**Gallus gallus Transcription elongation regulator 1 (TCERG1)**

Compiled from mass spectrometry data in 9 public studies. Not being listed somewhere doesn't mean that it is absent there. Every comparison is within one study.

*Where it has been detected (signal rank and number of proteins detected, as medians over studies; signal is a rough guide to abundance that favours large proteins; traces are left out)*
- bursa of Fabricius (Gallus gallus with Reticuloendotheliosis virus) [rank 180 of 5600 (1 study)]
- DT40 cells [rank 530 of 5100 (2 studies, 320 to 730)]
- chondrogenic micromass culture [rank 580 of 5900 (1 study)]
- midbrain [rank 1100 of 5800 (1 study)]
- brain [rank 1400 of 6300 (1 study)]
- embryonic fibroblasts [rank 1300 of 2300 (1 study)]
- liver [rank 2200 of 5300 (1 study)]

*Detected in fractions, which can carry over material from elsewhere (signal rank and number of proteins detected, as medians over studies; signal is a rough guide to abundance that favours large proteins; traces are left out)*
- DT40 cells, chromatin [rank 120 of 4200 (1 study)]

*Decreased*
- day 15 vs day 1 of chondrogenic culture [chondrogenic micromass cultures from chicken embryonic limb bud chondroprogenitor cells]: 1.6x (n=3)

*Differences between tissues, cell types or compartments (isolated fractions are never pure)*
- migrasomes (collagen) vs cell body [Gallus gallus embryo cells]: 1.9x lower (n=3)
- migrasomes (trypsin) vs cell body [Gallus gallus embryo cells]: 2.1x lower (n=2)